== CHLRE_13g602350v5 – indole-3-glycerol-phosphate synthase in Chlamydomonas reinhardtii ==

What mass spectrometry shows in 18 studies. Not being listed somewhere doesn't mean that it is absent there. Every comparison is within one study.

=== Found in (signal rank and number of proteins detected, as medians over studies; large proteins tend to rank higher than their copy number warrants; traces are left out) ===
cultured cells | no. 890 of 2700 (16 studies, middle half 750 to 1000)

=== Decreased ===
Chlamydomonas reinhardtii CC-4349 cells grown photoautotrophically | very low CO2 (24 h) vs high CO2, in wild type | 2.1-fold (n=6)

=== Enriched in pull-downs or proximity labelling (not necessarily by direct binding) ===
anti-HA pull-downs from Chlamydomonas reinhardtii cells | HA-tagged uS3 pull-down (chloramphenicol) vs wild-type untagged control pull-down | 8.3-fold (n=3)
anti-HA pull-downs of plastid ribosomes (uL5c-HA) from Chlamydomonas reinhardtii CC-1690 cells vs anti-HA pull-downs from Chlamydomonas reinhardtii CC-1690 cells without HA-tagged protein | uL5c-HA pull-down vs untagged control, both after 15 min at 40 °C | 12-fold (n=3)
anti-HA pull-downs of plastid ribosomes (uL5c-HA) from Chlamydomonas reinhardtii CC-1690 cells vs anti-HA pull-downs from Chlamydomonas reinhardtii CC-1690 cells without HA-tagged protein | uL5c-HA pull-down vs untagged control, both after 180 min at 40 °C | quantified only in L5-HA 180 min heat (n=3)